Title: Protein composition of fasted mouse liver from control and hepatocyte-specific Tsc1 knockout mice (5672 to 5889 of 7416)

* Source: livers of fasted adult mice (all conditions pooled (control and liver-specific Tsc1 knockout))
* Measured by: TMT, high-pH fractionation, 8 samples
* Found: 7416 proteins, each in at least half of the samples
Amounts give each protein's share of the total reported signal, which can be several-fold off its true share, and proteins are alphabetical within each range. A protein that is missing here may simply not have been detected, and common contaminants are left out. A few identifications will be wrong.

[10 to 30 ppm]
{"Symbol": "2900026A02Rik", "Protein name": "RIKEN cDNA 2900026A02 gene"}
{"Symbol": "Abhd10", "Protein name": "Palmitoyl-protein thioesterase ABHD10, mitochondrial"}
{"Symbol": "Adck2", "Protein name": "Uncharacterized aarF domain-containing protein kinase 2"}
{"Symbol": "Akr1b10", "Protein name": "aldose reductase"}
{"Symbol": "Alpk1", "Protein name": "Alpha-protein kinase 1"}
{"Symbol": "Anxa9", "Protein name": "Annexin A9"}
{"Symbol": "Ap1g2", "Protein name": "AP-1 complex subunit gamma-like 2"}
{"Symbol": "Apoc4", "Protein name": "Apolipoprotein C-IV"}
{"Symbol": "Arhgap30", "Protein name": "Rho GTPase-activating protein 30"}
{"Symbol": "Arhgef16", "Protein name": "Rho guanine nucleotide exchange factor 16"}
{"Symbol": "Arhgef26", "Protein name": "Rho guanine nucleotide exchange factor 26"}
{"Symbol": "Arnt", "Protein name": "Aryl hydrocarbon receptor nuclear translocator"}
{"Symbol": "Atf6", "Protein name": "Cyclic AMP-dependent transcription factor ATF-6 alpha"}
{"Symbol": "Atl1", "Protein name": "Atlastin-1"}
{"Symbol": "Atp8b1", "Protein name": "Phospholipid-transporting ATPase IC"}
{"Symbol": "Bcl7b", "Protein name": "B-cell CLL/lymphoma 7 protein family member B"}
{"Symbol": "Bicd2", "Protein name": "Protein bicaudal D homolog 2"}
{"Symbol": "Bmal1", "Protein name": "Basic helix-loop-helix ARNT-like protein 1"}
{"Symbol": "Borcs6", "Protein name": "BLOC-1-related complex subunit 6"}
{"Symbol": "Bst2", "Protein name": "Bone marrow stromal antigen 2"}
{"Symbol": "Ca5b", "Protein name": "Carbonic anhydrase 5B, mitochondrial"}
{"Symbol": "Cacfd1", "Protein name": "Calcium channel flower homolog"}
{"Symbol": "Camp", "Protein name": "Cathelicidin antimicrobial peptide"}
{"Symbol": "Card6", "Protein name": "Caspase recruitment domain family, member 6"}
{"Symbol": "Carmil1", "Protein name": "F-actin-uncapping protein LRRC16A"}
{"Symbol": "Casp8ap2", "Protein name": "CASP8-associated protein 2"}
{"Symbol": "Ccm2", "Protein name": "Cerebral cavernous malformations protein 2 homolog"}
{"Symbol": "Ccndbp1", "Protein name": "Cyclin-D1-binding protein 1"}
{"Symbol": "Ccnl1", "Protein name": "Cyclin-L1"}
{"Symbol": "Cd180", "Protein name": "CD180 antigen"}
{"Symbol": "Cdk18", "Protein name": "Cyclin-dependent kinase 18"}
{"Symbol": "Chmp1b2", "Protein name": "Charged multivesicular body protein 1B2"}
{"Symbol": "Cmc4", "Protein name": "Cx9C motif-containing protein 4"}
{"Symbol": "Cmip", "Protein name": "C-Maf-inducing protein"}
{"Symbol": "Col15a1", "Protein name": "Collagen alpha-1(XV) chain"}
{"Symbol": "Cox18", "Protein name": "Cytochrome c oxidase assembly protein COX18, mitochondrial"}
{"Symbol": "Crip1", "Protein name": "Cysteine-rich protein 1"}
{"Symbol": "Ctsk", "Protein name": "Cathepsin K"}
{"Symbol": "Cxxc1", "Protein name": "CXXC-type zinc finger protein 1"}
{"Symbol": "Cyp2j6", "Protein name": "Cytochrome P450 2J6"}
{"Symbol": "Cyria", "Protein name": "CYFIP-related Rac1 interactor A"}
{"Symbol": "Dcaf6", "Protein name": "DDB1- and CUL4-associated factor 6"}
{"Symbol": "Dctpp1", "Protein name": "dCTP pyrophosphatase 1"}
{"Symbol": "Ddx55", "Protein name": "ATP-dependent RNA helicase DDX55"}
{"Symbol": "Dennd1b", "Protein name": "DENN domain-containing protein 1B"}
{"Symbol": "Dgat2", "Protein name": "Diacylglycerol O-acyltransferase 2"}
{"Symbol": "Dmtn", "Protein name": "Dematin"}
{"Symbol": "Dnajb14", "Protein name": "DnaJ homolog subfamily B member 14"}
{"Symbol": "Dnmbp", "Protein name": "Dynamin-binding protein"}
{"Symbol": "Dpagt1", "Protein name": "UDP-N-acetylglucosamine--dolichyl-phosphate N-acetylglucosaminephosphotransferase"}
{"Symbol": "Dse", "Protein name": "Dermatan-sulfate epimerase"}
{"Symbol": "Dyrk1a", "Protein name": "Dual specificity tyrosine-phosphorylation-regulated kinase 1A"}
{"Symbol": "Ear2", "Protein name": "Eosinophil cationic protein 2"}
{"Symbol": "Edem2", "Protein name": "ER degradation-enhancing alpha-mannosidase-like protein 2"}
{"Symbol": "Ehbp1", "Protein name": "EH domain-binding protein 1"}
{"Symbol": "Elovl1", "Protein name": "Very long chain fatty acid elongase 1"}
{"Symbol": "Entpd2", "Protein name": "Ectonucleoside triphosphate diphosphohydrolase 2"}
{"Symbol": "Epn2", "Protein name": "Epsin-2"}
{"Symbol": "Ercc6", "Protein name": "DNA excision repair protein ERCC-6"}
{"Symbol": "Erg28", "Protein name": "Ergosterol biosynthetic protein 28 homolog"}
{"Symbol": "Fam20a", "Protein name": "Pseudokinase FAM20A"}
{"Symbol": "Fancd2", "Protein name": "Fanconi anemia group D2 protein homolog"}
{"Symbol": "Fbxo7", "Protein name": "F-box only protein 7"}
{"Symbol": "Fem1aa/Fem1al/Fem1c", "Protein name": "Protein fem-1 homolog A-A"}
{"Symbol": "Fez2", "Protein name": "Fasciculation and elongation protein zeta-2"}
{"Symbol": "Foxo1", "Protein name": "Forkhead box protein O1"}
{"Symbol": "Gab1", "Protein name": "GRB2-associated-binding protein 1"}
{"Symbol": "Galnt4", "Protein name": "Polypeptide N-acetylgalactosaminyltransferase 4"}
{"Symbol": "Glmn", "Protein name": "Glomulin"}
{"Symbol": "Glmp", "Protein name": "Glycosylated lysosomal membrane protein"}
{"Symbol": "Glrx2", "Protein name": "Glutaredoxin-2, mitochondrial"}
{"Symbol": "Gm5414", "Protein name": "Predicted gene 5414"}
{"Symbol": "Gmeb1", "Protein name": "Glucocorticoid modulatory element-binding protein 1"}
{"Symbol": "Gng5", "Protein name": "Guanine nucleotide-binding protein G(I)/G(S)/G(O) subunit gamma-5"}
{"Symbol": "Gsta2", "Protein name": "Glutathione S-transferase A2"}
{"Symbol": "Gtpbp10", "Protein name": "GTP-binding protein 10"}
{"Symbol": "H2-Q4", "Protein name": "Histocompatibility 2, Q region locus 4"}
{"Symbol": "H2bc26/H2bu2", "Protein name": "Histone H2B type 3-B"}
{"Symbol": "H3c2/H3c1", "Protein name": "Histone H3.2"}
{"Symbol": "Hps1", "Protein name": "BLOC-3 complex member HPS1"}
{"Symbol": "Hs6st1", "Protein name": "Heparan-sulfate 6-O-sulfotransferase 1"}
{"Symbol": "Ifi27l2b", "Protein name": "Interferon alpha-inducible protein 27-like protein 2B"}
{"Symbol": "Ighv1-18", "Protein name": "Immunoglobulin heavy variable V1-18"}
{"Symbol": "Ighv6-6", "Protein name": "Ig heavy chain V-III region T957"}
{"Symbol": "Igkv10-94", "Protein name": "Immunoglobulin kappa variable 10-94"}
{"Symbol": "Igkv5-48", "Protein name": "Immunoglobulin kappa variable 5-48"}
{"Symbol": "Igkv8-30", "Protein name": "Immunoglobulin kappa chain variable 8-30"}
{"Symbol": "Irf2bpl", "Protein name": "Probable E3 ubiquitin-protein ligase IRF2BPL"}
{"Symbol": "Irs1", "Protein name": "Insulin receptor substrate 1"}
{"Symbol": "Kdr", "Protein name": "Vascular endothelial growth factor receptor 2"}
{"Symbol": "Khdc4", "Protein name": "KH homology domain-containing protein 4"}
{"Symbol": "Limd2", "Protein name": "LIM domain-containing protein 2"}
{"Symbol": "Lipt2", "Protein name": "Octanoyl-[acyl-carrier-protein]:protein N-octanoyltransferase LIPT2, mitochondrial"}
{"Symbol": "Lyar", "Protein name": "Cell growth-regulating nucleolar protein"}
{"Symbol": "Mafg", "Protein name": "Transcription factor MafG"}
{"Symbol": "Mcl1", "Protein name": "Induced myeloid leukemia cell differentiation protein Mcl-1 homolog"}
{"Symbol": "Mre11", "Protein name": "Double-strand break repair protein MRE11"}
{"Symbol": "Mrfap1", "Protein name": "MORF4 family-associated protein 1"}
{"Symbol": "Mrpl14", "Protein name": "Large ribosomal subunit protein uL14m"}
{"Symbol": "Mrpl34", "Protein name": "Large ribosomal subunit protein bL34m"}
{"Symbol": "Msrb2", "Protein name": "Methionine-R-sulfoxide reductase B2, mitochondrial"}
{"Symbol": "Mt1", "Protein name": "Metallothionein-1"}
{"Symbol": "Mterf2", "Protein name": "Transcription termination factor 2, mitochondrial"}
{"Symbol": "Mtg1", "Protein name": "Mitochondrial ribosome-associated GTPase 1"}
{"Symbol": "Mtg2", "Protein name": "Mitochondrial ribosome-associated GTPase 2"}
{"Symbol": "Myo15a", "Protein name": "Unconventional myosin-XV"}
{"Symbol": "N4bp2", "Protein name": "NEDD4-binding protein 2-like 2"}
{"Symbol": "N4bp2l1", "Protein name": "NEDD4-binding protein 2-like 1"}
{"Symbol": "Ncald", "Protein name": "Neurocalcin-delta"}
{"Symbol": "Ndc1", "Protein name": "Nucleoporin NDC1"}
{"Symbol": "Ndufaf5", "Protein name": "Arginine-hydroxylase NDUFAF5, mitochondrial"}
{"Symbol": "Nek1", "Protein name": "Serine/threonine-protein kinase Nek1"}
{"Symbol": "Nenf", "Protein name": "Neudesin"}
{"Symbol": "Nfrkb", "Protein name": "Nuclear factor related to kappa-B-binding protein"}
{"Symbol": "Nipal1", "Protein name": "Magnesium transporter NIPA3"}
{"Symbol": "Noc3l", "Protein name": "Nucleolar complex protein 3 homolog"}
{"Symbol": "Nol7", "Protein name": "U3 small nucleolar RNA-associated protein NOL7"}
{"Symbol": "Nom1", "Protein name": "Nucleolar MIF4G domain-containing protein 1"}
{"Symbol": "Nop53", "Protein name": "Ribosome biogenesis protein NOP53"}
{"Symbol": "Nr2c2ap", "Protein name": "Nuclear receptor 2C2-associated protein"}
{"Symbol": "Ogfod1", "Protein name": "Prolyl 3-hydroxylase OGFOD1"}
{"Symbol": "P10404", "Protein name": "MLV-related proviral Env polyprotein"}
{"Symbol": "Pcmtd2", "Protein name": "Protein-L-isoaspartate O-methyltransferase domain-containing protein 2"}
{"Symbol": "Pde3a", "Protein name": "cGMP-inhibited 3',5'-cyclic phosphodiesterase 3A"}
{"Symbol": "Pex2", "Protein name": "Peroxisome biogenesis factor 2"}
{"Symbol": "Phc2", "Protein name": "Polyhomeotic-like protein 2"}
{"Symbol": "Phf6", "Protein name": "PHD finger protein 6"}
{"Symbol": "Pla1a", "Protein name": "Phospholipase A1 member A"}
{"Symbol": "Plekha8", "Protein name": "Pleckstrin homology domain-containing family A member 8"}
{"Symbol": "Plpp6", "Protein name": "Polyisoprenoid diphosphate/phosphate phosphohydrolase PLPP6"}
{"Symbol": "Pold1", "Protein name": "DNA polymerase delta catalytic subunit"}
{"Symbol": "Pold3", "Protein name": "DNA polymerase delta subunit 3"}
{"Symbol": "Polg2", "Protein name": "DNA polymerase subunit gamma-2"}
{"Symbol": "Ppp1r1b", "Protein name": "Protein phosphatase 1 regulatory subunit 1B"}
{"Symbol": "Ppp2r2d", "Protein name": "Serine/threonine-protein phosphatase 2A 55 kDa regulatory subunit B delta isoform"}
{"Symbol": "Prepl", "Protein name": "Prolyl endopeptidase-like"}
{"Symbol": "Prex2", "Protein name": "Phosphatidylinositol 3,4,5-trisphosphate-dependent Rac exchanger 2 protein"}
{"Symbol": "Prmt3", "Protein name": "Protein arginine N-methyltransferase 3"}
{"Symbol": "Prmt9", "Protein name": "Protein arginine N-methyltransferase 9"}
{"Symbol": "Ptprg", "Protein name": "Receptor-type tyrosine-protein phosphatase gamma"}
{"Symbol": "Q91WD4", "Protein name": "UPF0415 protein C7orf25 homolog"}
{"Symbol": "Rab27a", "Protein name": "Ras-related protein Rab-27A"}
{"Symbol": "Rab8b", "Protein name": "Ras-related protein Rab-8B"}
{"Symbol": "Rap2b", "Protein name": "Ras-related protein Rap-2b"}
{"Symbol": "Rapgef6", "Protein name": "Rap guanine nucleotide exchange factor (GEF) 6"}
{"Symbol": "Rcsd1", "Protein name": "CapZ-interacting protein"}
{"Symbol": "Rft1", "Protein name": "Man(5)GlcNAc(2)-PP-dolichol translocation protein RFT1"}
{"Symbol": "Rgl2", "Protein name": "Ral guanine nucleotide dissociation stimulator-like 2"}
{"Symbol": "Rnf113a2", "Protein name": "Ring finger protein 113A2"}
{"Symbol": "Rnf170", "Protein name": "E3 ubiquitin-protein ligase RNF170"}
{"Symbol": "Rnf181", "Protein name": "E3 ubiquitin-protein ligase RNF181"}
{"Symbol": "Rnf25", "Protein name": "E3 ubiquitin-protein ligase RNF25"}
{"Symbol": "Rpf1", "Protein name": "Ribosome production factor 1"}
{"Symbol": "Rps6ka5", "Protein name": "Ribosomal protein S6 kinase alpha-5"}
{"Symbol": "Rsf1", "Protein name": "Remodeling and spacing factor 1"}
{"Symbol": "Rtp3", "Protein name": "Receptor-transporting protein 3"}
{"Symbol": "Sap30l", "Protein name": "Histone deacetylase complex subunit SAP30L"}
{"Symbol": "Scaf11", "Protein name": "SR-related CTD-associated factor 11"}
{"Symbol": "Sdhaf4", "Protein name": "Succinate dehydrogenase assembly factor 4, mitochondrial"}
{"Symbol": "Sec11c", "Protein name": "Signal peptidase complex catalytic subunit SEC11C"}
{"Symbol": "Sh3bp1", "Protein name": "SH3 domain-binding protein 1"}
{"Symbol": "Sipa1l1", "Protein name": "Signal-induced proliferation-associated 1-like protein 1"}
{"Symbol": "Slc15a4", "Protein name": "Solute carrier family 15 member 4"}
{"Symbol": "Smad2", "Protein name": "Mothers against decapentaplegic homolog 2"}
{"Symbol": "Smg9", "Protein name": "Nonsense-mediated mRNA decay factor SMG9"}
{"Symbol": "Spata13", "Protein name": "Spermatogenesis associated 13"}
{"Symbol": "Spats2", "Protein name": "Spermatogenesis-associated serine-rich protein 2"}
{"Symbol": "Spin1", "Protein name": "Spindlin-1"}
{"Symbol": "Spty2d1", "Protein name": "Protein SPT2 homolog"}
{"Symbol": "Srbd1", "Protein name": "S1 RNA-binding domain-containing protein 1"}
{"Symbol": "Ston2", "Protein name": "Stonin-2"}
{"Symbol": "Supt4h1a/Supt4h1b", "Protein name": "Transcription elongation factor SPT4-A"}
{"Symbol": "Surf6", "Protein name": "Surfeit locus protein 6"}
{"Symbol": "Szrd1", "Protein name": "SUZ RNA-binding domain-containing"}
{"Symbol": "Taf10", "Protein name": "Transcription initiation factor TFIID subunit 10"}
{"Symbol": "Taf4", "Protein name": "TATA-box binding protein associated factor 4"}
{"Symbol": "Taf9", "Protein name": "Transcription initiation factor TFIID subunit 9"}
{"Symbol": "Tanc1", "Protein name": "Protein TANC1"}
{"Symbol": "Tbc1d8", "Protein name": "TBC1 domain family member 8"}
{"Symbol": "Tesk2", "Protein name": "Dual specificity testis-specific protein kinase 2"}
{"Symbol": "Thoc7", "Protein name": "THO complex subunit 7 homolog"}
{"Symbol": "Tia1", "Protein name": "Cytotoxic granule associated RNA binding protein TIA1"}
{"Symbol": "Timp3", "Protein name": "Metalloproteinase inhibitor 3"}
{"Symbol": "Tmed1", "Protein name": "Transmembrane emp24 domain-containing protein 1"}
{"Symbol": "Tmem168", "Protein name": "Transmembrane protein 168"}
{"Symbol": "Tmem176b", "Protein name": "Transmembrane protein 176B"}
{"Symbol": "Tmem222", "Protein name": "Transmembrane protein 222"}
{"Symbol": "Tmem63b", "Protein name": "Mechanosensitive cation channel TMEM63B"}
{"Symbol": "Tmem68", "Protein name": "DGAT1/2-independent enzyme synthesizing storage lipids"}
{"Symbol": "Tmem9", "Protein name": "Proton-transporting V-type ATPase complex assembly regulator TMEM9"}
{"Symbol": "Tnfaip1", "Protein name": "BTB/POZ domain-containing adapter for CUL3-mediated RhoA degradation protein 2"}
{"Symbol": "Tp53bp1", "Protein name": "TP53-binding protein 1"}
{"Symbol": "Trafd1", "Protein name": "TRAF-type zinc finger domain-containing protein 1"}
{"Symbol": "Trappc2b", "Protein name": "Trafficking protein particle complex 2B"}
{"Symbol": "Trex1", "Protein name": "Three-prime repair exonuclease 1"}
{"Symbol": "Trim30a", "Protein name": "Tripartite motif-containing protein 30A"}
{"Symbol": "Trub2", "Protein name": "Pseudouridylate synthase TRUB2, mitochondrial"}
{"Symbol": "Tsen54", "Protein name": "tRNA-splicing endonuclease subunit Sen54"}
{"Symbol": "Tspan4", "Protein name": "Tetraspanin-4"}
{"Symbol": "Ttc27", "Protein name": "Tetratricopeptide repeat protein 27"}
{"Symbol": "Tti1", "Protein name": "TELO2-interacting protein 1 homolog"}
{"Symbol": "Tubb3", "Protein name": "Tubulin beta-3 chain"}
{"Symbol": "Tubgcp3", "Protein name": "Gamma-tubulin complex component 3"}
{"Symbol": "Tubgcp4", "Protein name": "Gamma-tubulin complex component 4"}
{"Symbol": "Ubap2", "Protein name": "Ubiquitin-associated protein 2"}
{"Symbol": "Ube2v1", "Protein name": "Ubiquitin-conjugating enzyme E2 variant 1"}
{"Symbol": "Ubl3", "Protein name": "Ubiquitin-like protein 3"}
{"Symbol": "Uqcc5", "Protein name": "Ubiquinol-cytochrome c reductase complex assembly factor 5"}
{"Symbol": "Usf2", "Protein name": "Upstream stimulatory factor 2"}
{"Symbol": "Wdr4", "Protein name": "tRNA (guanine-N(7)-)-methyltransferase non-catalytic subunit WDR4"}
{"Symbol": "Wdr73", "Protein name": "Integrator complex assembly factor WDR73"}
{"Symbol": "Wdr77", "Protein name": "Methylosome protein WDR77"}
{"Symbol": "Whamm", "Protein name": "WASP homolog-associated protein with actin, membranes and microtubules"}
{"Symbol": "Wipf2", "Protein name": "WAS/WASL-interacting protein family member 2"}
{"Symbol": "Zfp91", "Protein name": "E3 ubiquitin-protein ligase ZFP91"}
{"Symbol": "Znf24", "Protein name": "Zinc finger protein 24"}
{"Symbol": "Znf706", "Protein name": "Zinc finger protein 706"}
{"Symbol": "Zrsr2-ps1", "Protein name": "U2 small nuclear ribonucleoprotein auxiliary factor 35 kDa subunit-related protein 2-like"}